== hisH, Imidazole glycerol phosphate synthase subunit HisH in Escherichia coli [P60595] ==

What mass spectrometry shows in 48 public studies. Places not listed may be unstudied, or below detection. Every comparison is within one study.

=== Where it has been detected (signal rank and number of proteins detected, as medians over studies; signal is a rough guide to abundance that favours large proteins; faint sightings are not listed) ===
• cultured cells: rank 690 of 1800 (41 studies, middle half 490 to 1200)
• cultured cells (Escherichia coli with Eggerthella lenta): rank 670 of 1300 (1 study)
• biofilm: rank 1100 of 2400 (1 study)
• cultured cells (Escherichia coli with Piromyces finnis): rank 1100 of 1600 (1 study)
• cultured cells (Escherichia coli with Escherichia virus T7): rank 1600 of 2700 (1 study)

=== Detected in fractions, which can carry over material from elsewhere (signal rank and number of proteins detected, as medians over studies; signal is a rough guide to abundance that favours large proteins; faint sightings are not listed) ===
• cultured cells, soluble fraction: rank 430 of 2100 (1 study)
• cultured cells, insoluble fraction: rank 610 of 2100 (1 study)
• cultured cells, protein aggregates: rank 690 of 2400 (1 study)

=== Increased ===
• Escherichia coli K-12 cells; norvaline added vs no addition, editing-deficient IleRS with clpB deletion: 2.2-fold (n=4)
• Escherichia coli K-12 cells; norvaline added vs no addition, editing-deficient IleRS: 1.9-fold (n=4)
• OOPS interphase (protein-RNA adducts) from UV-cross-linked Escherichia coli K-12 DH5α cells grown in M9LB medium; early stationary phase vs exponential phase: 1.3-fold (n=3)
• Escherichia coli K-12 MG1655 cultures in minimal medium; 0.95 mM glyphosate from start (chronic) vs vehicle control: 1.7-fold (n=3)
• formatotrophic engineered Escherichia coli strains carrying a mevalonate pathway plasmid, grown on formate and glucose; K4M-derived strains (cnFDH) vs K4e parent (psFDH), during mevalonate production: 4.9-fold (n=4)
• engineered formatotrophic Escherichia coli K4 strains carrying the mevalonate pathway plasmid; K4M* strain vs K4e parental strain, during mevalonate production: 3.4-fold (n=4)
• engineered formatotrophic Escherichia coli K4 strains carrying the mevalonate pathway plasmid; evolved K4Me1 vs K4e parental strain, during mevalonate production: 4.1-fold (n=4)
• engineered formatotrophic Escherichia coli K4 strains carrying the mevalonate pathway plasmid; evolved K4Me2 vs K4e parental strain, during mevalonate production: 8.4-fold (n=4)
• Escherichia coli BW25113 cells grown in M9 minimal medium; argR deletion vs wild type, both in glucose: 1.6-fold (n=3)
• Escherichia coli BW25113 cells grown in M9 minimal medium; argR deletion vs wild type, both in glucose plus L-arginine: 2-fold (n=3)
• Escherichia coli BW25113 cells grown in M9 minimal medium; argR deletion vs wild type, both in glucose plus casamino acids: 1.9-fold (n=3)
• soluble fraction of E. coli delta metC cells grown in minimal medium to stationary phase; Resc4 expression vs natural metC expression: 1.6-fold (n=3)

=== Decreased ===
• Escherichia coli K12 cells recovered from titanium discs after 24 h; nanopillar surface NW-850-5 vs smooth titanium control surface: 1.7-fold (n=3)
• Escherichia coli K-12 cells growing in LB; 90 min outgrowth vs stationary phase (0 min): 3.9-fold (n=2)
• Escherichia coli MG1655 cultures grown to mid-log phase; relA spoT double mutant vs wild type: 8.2-fold (n=3)
• Escherichia coli K-12 DH5α cells grown in M9LB medium; exponential phase vs lag phase: 1.7-fold (n=3)
• OOPS interphase (protein-RNA adducts) from UV-cross-linked Escherichia coli K-12 DH5α cells grown in M9LB medium; exponential phase vs lag phase: 1.4-fold (n=3)
• Escherichia coli K-12 MG1655 cells grown in Gutnick minimal medium and nitrogen-starved for 24 h; sdsR deletion vs wild type: 1.3-fold (n=3)
• Escherichia coli K-12 MG1655 cultures; lon E240K suppressor vs rnpA49 parent, both at 30 C: 1.7-fold (n=2)
• Escherichia coli K-12 MG1655 cultures; lon E240K suppressor vs rnpA49 parent, both at 40 C: 2.4-fold (n=2)
• Escherichia coli K-12 MG1655 cultures; 5x rnpA49 amplification vs rnpA49 parent, both at 30 C: 2.7-fold (n=2)
• Escherichia coli K-12 MG1655 cultures; 5x rnpA49 amplification vs rnpA49 parent, both at 40 C: 3.3-fold (n=2)
• Escherichia coli ATCC 25922 cultures in LB medium; recA deletion vs wild type, both treated with ciprofloxacin: 1.8-fold (n=6)
• Escherichia coli BW25113 cells grown in M9 minimal medium; glucose plus casamino acids vs glucose only, wild type: 3.3-fold (n=3)
• Escherichia coli BW25113 cells grown in M9 minimal medium; glucose plus casamino acids vs glucose only, argR deletion: 2.7-fold (n=3)
• Escherichia coli cells grown in M9 minimal medium; glucose plus casamino acids vs glucose only, strain LY177: 3.7-fold (n=3)

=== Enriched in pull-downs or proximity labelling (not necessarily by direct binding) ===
• pull-downs from Escherichia coli MG1655 lysate with immobilized DXPS-ABP 1 adducts; DXPS-ABP 1 adduct pull-down vs biotin control: 6.3-fold (n=3, technical repeats)